== PHOT – Phototropin, Chlamydomonas reinhardtii ==

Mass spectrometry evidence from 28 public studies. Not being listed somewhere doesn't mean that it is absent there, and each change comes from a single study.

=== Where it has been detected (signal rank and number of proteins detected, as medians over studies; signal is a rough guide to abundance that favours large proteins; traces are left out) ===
cultured cells — #380 of 2300 (21 studies, middle half 350 to 580)

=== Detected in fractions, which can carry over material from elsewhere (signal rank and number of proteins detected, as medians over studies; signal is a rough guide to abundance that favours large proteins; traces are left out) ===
cilia — #16 of 1000 (2 studies, 8 to 24)
flagella, membrane and matrix — #31 of 560 (1 study)
cultured cells, extracellular vesicles — #53 of 1400 (1 study)
cultured cells, cilia — #42 of 820 (1 study)
cultured cells, membranes — #190 of 1800 (1 study)
cultured cells, thylakoids — #270 of 2200 (1 study)
cultured cells, thylakoid membranes — #260 of 1300 (1 study)

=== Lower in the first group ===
phot mutant vs wild type — Chlamydomonas reinhardtii CC-125 cells grown photoautotrophically in HSM medium under low light — quantified only in wild type (n=3)